**Drosophila melanogaster ArfGAP1 ADP-ribosylation factor GTPase activating protein 1, isoform A**

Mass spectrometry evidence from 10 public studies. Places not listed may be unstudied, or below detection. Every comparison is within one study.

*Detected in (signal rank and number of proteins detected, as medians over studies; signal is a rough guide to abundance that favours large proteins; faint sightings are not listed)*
  larva [no. 1500 of 5100 (2 studies, 1000 to 2000)]
  head [no. 2400 of 5800 (2 studies, 2100 to 2800)]
  prepupa [no. 3100 of 6900 (1 study)]
  testis [no. 2800 of 5700 (1 study)]

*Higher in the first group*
  Drosophila S2R+ cells; Fl(2)d knockdown vs lacZ control knockdown: 1.9-fold (n=4)

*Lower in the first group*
  indirect flight muscles of adult Drosophila melanogaster; salm knockdown vs wild type: 2-fold (n=2)

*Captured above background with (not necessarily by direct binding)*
  NeutrAvidin pull-downs of biotinylated proteins from fat body of Drosophila melanogaster larvae 6 h after wing imaginal disc ablation; cytosolic V5-TurboID vs lacZ without TurboID: 22-fold (n=3)
  NeutrAvidin pull-downs of biotinylated proteins from fat body of Drosophila melanogaster larvae 0 h after wing imaginal disc ablation; Golgi Mgat2-TurboID vs lacZ without TurboID: quantified only in Golgi Mgat2-TurboID (n=3)
  NeutrAvidin pull-downs of biotinylated proteins from fat body of Drosophila melanogaster larvae 0 h after wing imaginal disc ablation; cytosolic V5-TurboID vs lacZ without TurboID: quantified only in cytosolic V5-TurboID (n=3)
  NeutrAvidin pull-downs of biotinylated proteins from fat body of non-ablated Drosophila melanogaster larvae, sampled at the 0 h time point; cytosolic V5-TurboID vs lacZ without TurboID: quantified only in cytosolic V5-TurboID (n=3)
  NeutrAvidin pull-downs of biotinylated proteins from fat body of non-ablated Drosophila melanogaster larvae, sampled at the 6 h time point; Golgi Mgat2-TurboID vs lacZ without TurboID: quantified only in Golgi Mgat2-TurboID (n=3)
  streptavidin pull-downs of biotinylated proteins from Drosophila S2 cells; dSTING-MiniTurbo pull-down vs EGFP control: 4.7-fold (n=6)
  streptavidin pull-downs from testes lysates of Drosophila expressing GFP nanobody-TurboID; Cmb:GFP with GFP nanobody-TurboID vs flies without Cmb:GFP: 2.6-fold (n=3)